# Uncharacterized protein (ENO3) in Cavia porcellus

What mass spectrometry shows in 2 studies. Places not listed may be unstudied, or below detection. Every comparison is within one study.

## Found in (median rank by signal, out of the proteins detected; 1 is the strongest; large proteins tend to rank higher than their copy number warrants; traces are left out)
- cochlea: rank 380 of 1300 (1 study)
- sclera: rank 1100 of 6100 (1 study)
- choroid: rank 1700 of 6700 (1 study)
- retina: rank 2900 of 6600 (1 study)